Protein content of untreated domestic pig retinal explants after 24 h of ex vivo culture (1 to 202 of 606)

Pig retinas were cut free of the optic nerve and kept in organ culture for 24 hours. The axotomy kills retinal ganglion cells over this period, which makes the explant a model of glaucoma-like neurodegeneration. These are the untreated control explants of a study testing whether a synthetic antibody-derived CDR1 peptide protects ganglion cells.

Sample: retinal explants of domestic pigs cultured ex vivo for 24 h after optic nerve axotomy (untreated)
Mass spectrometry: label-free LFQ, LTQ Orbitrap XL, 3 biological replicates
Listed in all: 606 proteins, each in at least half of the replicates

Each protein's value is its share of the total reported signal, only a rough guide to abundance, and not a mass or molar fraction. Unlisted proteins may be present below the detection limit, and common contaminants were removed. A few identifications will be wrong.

gene	protein_name	organism	share (%)
GLUL	Glutamine synthetase	Sus scrofa	3.4
SAG	S-arrestin	Sus scrofa	3.3
ENO1	Alpha-enolase	Homo sapiens	2.9
GAPDH	Glyceraldehyde-3-phosphate dehydrogenase	Sus scrofa	2.9
ENO2	Gamma-enolase	Homo sapiens	2.4
CKB	Creatine kinase B-type	Sus scrofa	2.4
ACTG1	Actin, cytoplasmic 2	Homo sapiens	2.2
LDHB	L-lactate dehydrogenase B chain	Sus scrofa	2.2
TUBA1B	Tubulin alpha-1B chain	Sus scrofa	1.8
GOT2	Aspartate aminotransferase, mitochondrial	Sus scrofa	1.4
S100A1	Protein S100-A1	Homo sapiens	1.3
PKM	Pyruvate kinase PKM	Homo sapiens	1.3
GNB1	Guanine nucleotide-binding protein G(I)/G(S)/G(T) subunit beta-1	Homo sapiens	1.2
RHO	Rhodopsin	Sus scrofa	1.2
VIM	Vimentin	Sus scrofa	1.1
DBI	Acyl-CoA-binding protein	Sus scrofa	1.1
ALDOA	Fructose-bisphosphate aldolase A	Homo sapiens	1.1
P02554	Tubulin beta chain	Sus scrofa	1.1
ATP1A3	Sodium/potassium-transporting ATPase subunit alpha-3	Homo sapiens	1
DPYSL2	Dihydropyrimidinase-related protein 2	Homo sapiens	1
GNGT1	Guanine nucleotide-binding protein G(T) subunit gamma-T1	Homo sapiens	0.96
SOD1	Superoxide dismutase [Cu-Zn]	Sus scrofa	0.88
ATP5F1B	ATP synthase F(1) complex subunit beta, mitochondrial	Homo sapiens	0.84
YWHAZ	14-3-3 protein zeta/delta	Homo sapiens	0.83
YWHAE	14-3-3 protein epsilon	Homo sapiens	0.81
CKMT1	Creatine kinase U-type, mitochondrial	Sus scrofa	0.8
GSTP1	Glutathione S-transferase P	Sus scrofa	0.77
HSP90AA1	Heat shock protein HSP 90-alpha	Sus scrofa	0.75
MDH2	Malate dehydrogenase, mitochondrial	Sus scrofa	0.73
ALDOC	Fructose-bisphosphate aldolase C	Homo sapiens	0.72
MDH1	Malate dehydrogenase, cytoplasmic	Sus scrofa	0.7
HSPA8	Heat shock cognate 71 kDa protein	Homo sapiens	0.68
ATP5F1A	ATP synthase F(1) complex subunit alpha, mitochondrial	Sus scrofa	0.67
TUBB4B	Tubulin beta-4B chain	Homo sapiens	0.66
GFAP	Glial fibrillary acidic protein	Homo sapiens	0.62
UBA52/UBC	Ubiquitin-ribosomal protein eL40 fusion protein	Sus scrofa	0.58
PEBP1	Phosphatidylethanolamine-binding protein 1	Homo sapiens	0.57
GPI	Glucose-6-phosphate isomerase	Sus scrofa	0.56
PGK1	Phosphoglycerate kinase 1	Sus scrofa	0.52
SAG	S-arrestin	Homo sapiens	0.48
PRDX2	Peroxiredoxin-2	Homo sapiens	0.47
GLUD1	Glutamate dehydrogenase 1, mitochondrial	Sus scrofa	0.46
PRDX1	Peroxiredoxin-1	Homo sapiens	0.46
HSPA1B/HSPA1A	Heat shock 70 kDa protein 1B	Sus scrofa	0.45
TPI1	Triosephosphate isomerase	Sus scrofa	0.44
PGAM1	Phosphoglycerate mutase 1	Homo sapiens	0.43
CALR	Calreticulin	Sus scrofa	0.43
PPIA	Peptidyl-prolyl cis-trans isomerase A	Sus scrofa	0.43
SLC1A3	Excitatory amino acid transporter 1	Homo sapiens	0.43
VAMP2/VAMP3	Vesicle-associated membrane protein 2	Homo sapiens	0.42
RTN4	Reticulon-4	Homo sapiens	0.39
ACO2	Aconitate hydratase, mitochondrial	Sus scrofa	0.38
YWHAB	14-3-3 protein beta/alpha	Homo sapiens	0.38
CLTC	Clathrin heavy chain 1	Homo sapiens	0.35
ATP1B1	Sodium/potassium-transporting ATPase subunit beta-1	Sus scrofa	0.35
LGALS1	Galectin-1	Sus scrofa	0.34
UCHL1	Ubiquitin carboxyl-terminal hydrolase isozyme L1	Sus scrofa	0.34
RLBP1	Retinaldehyde-binding protein 1	Homo sapiens	0.34
BASP1	Brain acid soluble protein 1	Homo sapiens	0.33
CFL1	Cofilin-1	Sus scrofa	0.33
ARR3	Arrestin-C	Sus scrofa	0.32
CRYAB	Alpha-crystallin B chain	Sus scrofa	0.32
GNAT1/GNAT3	Guanine nucleotide-binding protein G(t) subunit alpha-1	Homo sapiens	0.32
PRDX2	Peroxiredoxin-2	Sus scrofa	0.31
CRABP1	Cellular retinoic acid-binding protein 1	Homo sapiens	0.31
EEF1A1/EEF1A1P5	Elongation factor 1-alpha 1	Homo sapiens	0.31
CALM3/CALM2/CALM1	Calmodulin-3	Homo sapiens	0.3
GDI1	Rab GDP dissociation inhibitor alpha	Homo sapiens	0.3
GNAO1	Guanine nucleotide-binding protein G(o) subunit alpha	Homo sapiens	0.29
PGM1	Phosphoglucomutase-1	Homo sapiens	0.29
PTMS	Parathymosin	Homo sapiens	0.29
GUK1	Guanylate kinase	Sus scrofa	0.28
FH	Fumarate hydratase, mitochondrial	Sus scrofa	0.27
YWHAG	14-3-3 protein gamma	Homo sapiens	0.27
YWHAQ	14-3-3 protein theta	Homo sapiens	0.26
TUBB	Tubulin beta chain	Sus scrofa	0.25
CANX	Calnexin	Homo sapiens	0.24
HSPD1	60 kDa heat shock protein, mitochondrial	Homo sapiens	0.24
SNCB	Beta-synuclein	Homo sapiens	0.24
NME1	Nucleoside diphosphate kinase A	Homo sapiens	0.23
HNRNPK	Heterogeneous nuclear ribonucleoprotein K	Homo sapiens	0.23
ANP32A	Acidic leucine-rich nuclear phosphoprotein 32 family member A	Homo sapiens	0.23
CYCS	Cytochrome c	Sus scrofa	0.23
SLC2A1	Solute carrier family 2, facilitated glucose transporter member 1	Sus scrofa	0.22
ATP5PO	ATP synthase peripheral stalk subunit OSCP, mitochondrial	Sus scrofa	0.22
ATP6V1B2	V-type proton ATPase subunit B, brain isoform	Homo sapiens	0.21
VDAC1	Non-selective voltage-gated ion channel VDAC1	Sus scrofa	0.21
PFKM	ATP-dependent 6-phosphofructokinase, muscle type	Sus scrofa	0.21
STXBP1	Syntaxin-binding protein 1	Homo sapiens	0.2
GNB3	Guanine nucleotide-binding protein G(I)/G(S)/G(T) subunit beta-3	Homo sapiens	0.2
LDHA	L-lactate dehydrogenase A chain	Sus scrofa	0.2
ABAT	4-aminobutyrate aminotransferase, mitochondrial	Sus scrofa	0.2
TUBA1A/TUBA3D/TUBA3C/…	Tubulin alpha-1A chain	Sus scrofa	0.19
PPA1	Inorganic pyrophosphatase	Homo sapiens	0.18
ALDH2	Aldehyde dehydrogenase, mitochondrial	Sus scrofa	0.18
RCVRN	Recoverin	Homo sapiens	0.18
GOT1	Aspartate aminotransferase, cytoplasmic	Sus scrofa	0.18
PPP2R1A	Serine/threonine-protein phosphatase 2A 65 kDa regulatory subunit A alpha isoform	Sus scrofa	0.18
ATP6V1A	V-type proton ATPase catalytic subunit A	Sus scrofa	0.18
TXN	Thioredoxin	Sus scrofa	0.18
CS	Citrate synthase, mitochondrial	Sus scrofa	0.18
SPTAN1	Spectrin alpha chain, non-erythrocytic 1	Homo sapiens	0.17
PDIA3	Protein disulfide-isomerase A3	Homo sapiens	0.17
NCAM1	Neural cell adhesion molecule 1	Homo sapiens	0.17
SET/SETSIP	Protein SET	Homo sapiens	0.17
PRDX3	Thioredoxin-dependent peroxide reductase, mitochondrial	Homo sapiens	0.17
YWHAH	14-3-3 protein eta	Homo sapiens	0.16
HMGB1/HMGB1P1	High mobility group protein B1	Sus scrofa	0.16
PGRMC1	Membrane-associated progesterone receptor component 1	Sus scrofa	0.16
ATP1B2	Sodium/potassium-transporting ATPase subunit beta-2	Homo sapiens	0.16
TUBB3	Tubulin beta-3 chain	Homo sapiens	0.16
HPRT1	Hypoxanthine-guanine phosphoribosyltransferase	Sus scrofa	0.15
HSPA5	Endoplasmic reticulum chaperone BiP	Homo sapiens	0.15
CRMP1	Dihydropyrimidinase-related protein 1	Homo sapiens	0.14
RAB14	Ras-related protein Rab-14	Sus scrofa	0.14
GANAB	Neutral alpha-glucosidase AB	Sus scrofa	0.14
PTMA	Prothymosin alpha	Homo sapiens	0.14
CCT2	T-complex protein 1 subunit beta	Homo sapiens	0.14
VCP	Transitional endoplasmic reticulum ATPase	Homo sapiens	0.14
ACTN4	Alpha-actinin-4	Homo sapiens	0.14
MAP1B	Microtubule-associated protein 1B	Homo sapiens	0.13
HK1	Hexokinase-1	Homo sapiens	0.13
HNRNPA2B1	Heterogeneous nuclear ribonucleoproteins A2/B1	Homo sapiens	0.13
RS1	Retinoschisin	Homo sapiens	0.13
HNRNPH1	Heterogeneous nuclear ribonucleoprotein H	Homo sapiens	0.13
EPB41L2	Band 4.1-like protein 2	Homo sapiens	0.13
PRDX5	Peroxiredoxin-5, mitochondrial	Homo sapiens	0.13
IMPDH1	Inosine-5'-monophosphate dehydrogenase 1	Homo sapiens	0.13
TALDO1	Transaldolase	Homo sapiens	0.13
HSP90AB1	Heat shock protein HSP 90-beta	Homo sapiens	0.13
ACTR1A	Alpha-centractin	Homo sapiens	0.13
H4C1	Histone H4	Sus scrofa	0.13
SLC25A6/SLC25A4	ADP/ATP translocase 3	Sus scrofa	0.13
PARK7	Parkinson disease protein 7	Homo sapiens	0.13
HNRNPD	Heterogeneous nuclear ribonucleoprotein D0	Homo sapiens	0.13
DDAH2	Putative hydrolase DDAH2	Homo sapiens	0.12
AHCY	Adenosylhomocysteinase	Sus scrofa	0.12
H1-2/H1-4/H1-3	Histone H1.2	Homo sapiens	0.12
HSP90B1	Endoplasmin	Sus scrofa	0.12
ANXA5	Annexin A5	Homo sapiens	0.12
IDH3A	Isocitrate dehydrogenase [NAD] subunit alpha, mitochondrial	Homo sapiens	0.11
GPM6A	Neuronal membrane glycoprotein M6-a	Homo sapiens	0.11
UBE2N/UBE2NL	Ubiquitin-conjugating enzyme E2 N	Homo sapiens	0.11
PEA15	Astrocytic phosphoprotein PEA-15	Homo sapiens	0.11
CTSD	Cathepsin D	Sus scrofa	0.11
ATP5F1D	ATP synthase F(1) complex subunit delta, mitochondrial	Homo sapiens	0.11
AIFM1	Apoptosis-inducing factor 1, mitochondrial	Homo sapiens	0.11
MAP2	Microtubule-associated protein 2	Homo sapiens	0.11
CADM1	Cell adhesion molecule 1	Homo sapiens	0.11
UBA1	Ubiquitin-like modifier-activating enzyme 1	Homo sapiens	0.11
COX4I1	Cytochrome c oxidase subunit 4 isoform 1, mitochondrial	Sus scrofa	0.11
RAN	GTP-binding nuclear protein Ran	Homo sapiens	0.11
H2AC14/H2AC12/H2AJ/…	Histone H2A type 1-J	Homo sapiens	0.1
PURA	Transcriptional activator protein Pur-alpha	Homo sapiens	0.1
EPHX1	Epoxide hydrolase 1	Sus scrofa	0.1
TKT	Transketolase	Homo sapiens	0.1
GNG2	Guanine nucleotide-binding protein G(I)/G(S)/G(O) subunit gamma-2	Homo sapiens	0.097
HNRNPU	Heterogeneous nuclear ribonucleoprotein U	Homo sapiens	0.097
ATP1A1	Sodium/potassium-transporting ATPase subunit alpha-1	Homo sapiens	0.096
ATP6V1G2	V-type proton ATPase subunit G 2	Sus scrofa	0.096
PACSIN1	Protein kinase C and casein kinase substrate in neurons protein 1	Homo sapiens	0.095
H2BC13/H2BC14/H2BC15/…	Histone H2B type 1-L	Homo sapiens	0.093
APEX1	DNA repair nuclease/redox regulator APEX1	Homo sapiens	0.092
SPTBN1	Spectrin beta chain, non-erythrocytic 1	Homo sapiens	0.092
PSMA5	Proteasome subunit alpha type-5	Homo sapiens	0.089
SYT1	Synaptotagmin-1	Homo sapiens	0.088
ARF1/ARF3	ADP-ribosylation factor 1	Homo sapiens	0.087
ATP5ME	ATP synthase F(0) complex subunit e, mitochondrial	Sus scrofa	0.086
RCN1	Reticulocalbin-1	Homo sapiens	0.086
MARCKS	Myristoylated alanine-rich C-kinase substrate	Homo sapiens	0.085
CCT7	T-complex protein 1 subunit eta	Homo sapiens	0.084
ATP6V1H	V-type proton ATPase subunit H	Sus scrofa	0.084
CCT8	T-complex protein 1 subunit theta	Homo sapiens	0.084
S100A14	Protein S100-A14	Homo sapiens	0.082
CCT6A	T-complex protein 1 subunit zeta	Homo sapiens	0.082
ATP6V0D1	V-type proton ATPase subunit d 1	Homo sapiens	0.082
CEND1	Cell cycle exit and neuronal differentiation protein 1	Sus scrofa	0.081
PRDX6	Peroxiredoxin-6	Sus scrofa	0.078
HDGF	Hepatoma-derived growth factor	Homo sapiens	0.078
ALB	Albumin	Sus scrofa	0.078
FABP7	Fatty acid-binding protein, brain	Homo sapiens	0.078
RAB3A	Ras-related protein Rab-3A	Sus scrofa	0.078
CALB2	Calretinin	Homo sapiens	0.077
EEF1B2	Elongation factor 1-beta	Homo sapiens	0.076
RAP1GDS1	Rap1 GTPase-GDP dissociation stimulator 1	Homo sapiens	0.076
GLO1	Lactoylglutathione lyase	Homo sapiens	0.075
ATP6V1E1	V-type proton ATPase subunit E 1	Homo sapiens	0.075
PTGES3	Prostaglandin E synthase 3	Homo sapiens	0.075
CADM2	Cell adhesion molecule 2	Homo sapiens	0.074
NPM1	Nucleophosmin	Homo sapiens	0.074
CDC42	Cell division control protein 42 homolog	Sus scrofa	0.073
CAV1	Caveolin-1	Sus scrofa	0.072
TUBB2A	Tubulin beta-2A chain	Homo sapiens	0.071
NEFM	Neurofilament medium polypeptide	Homo sapiens	0.07
CCT5	T-complex protein 1 subunit epsilon	Homo sapiens	0.07
VDAC2	Non-selective voltage-gated ion channel VDAC2	Sus scrofa	0.07
STX1B	Syntaxin-1B	Homo sapiens	0.069
RAB6A/RAB39A	Ras-related protein Rab-6A	Homo sapiens	0.069
SH3GL2	Endophilin-A1	Homo sapiens	0.068
SDHA	Succinate dehydrogenase [ubiquinone] flavoprotein subunit, mitochondrial	Sus scrofa	0.067
AP2B1	AP-2 complex subunit beta	Homo sapiens	0.067
DDX17	Probable ATP-dependent RNA helicase DDX17	Homo sapiens	0.067

Phototransduction proteins of the rod photoreceptors, including rhodopsin, S-arrestin and the transducin gamma subunit, rank high. So do glutamine synthetase and glial fibrillary acidic protein, which mark Müller glia and their reactive state, and glycolytic enzymes such as enolases, GAPDH and pyruvate kinase. Proteins were matched against both human and pig sequences, so some appear under human names or twice.